# Bacillus subtilis ykqA, Putative gamma-glutamylcyclotransferase YkqA

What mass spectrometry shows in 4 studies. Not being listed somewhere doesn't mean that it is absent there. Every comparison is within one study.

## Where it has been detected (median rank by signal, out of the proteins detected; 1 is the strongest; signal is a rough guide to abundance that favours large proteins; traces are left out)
  pellicle biofilm — #1300 of 2500 (1 study)
  cultured cells — #1100 of 1700 (1 study)

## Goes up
  3% ethanol (60 min) vs untreated, in stressosome deletion strain [Bacillus subtilis PY79 cells with clean deletion of rsbRA-rsbS and all other stressosome components]: 2.2× (n=3)
  3% ethanol (60 min) vs untreated, in rsbRA/rsbS stop-codon strain [Bacillus subtilis PY79 cells with stop codons in rsbRA and rsbS and deletion of other stressosome components]: 1.8× (n=3)
  transition phase vs late exponential phase, wild type [Bacillus subtilis 168 cells grown in LB]: 1.7× (n=4)
  transition phase vs late exponential phase, ymcA deletion [Bacillus subtilis 168 cells grown in LB]: 1.6× (n=4)
  transition phase vs late exponential phase, (p)ppGpp0 mutant [Bacillus subtilis 168 cells grown in LB]: 2.1× (n=4)
  32 h vs 8 h of biofilm growth [pellicle biofilm of Bacillus subtilis NCIB 3610]: 1.7× (n=3)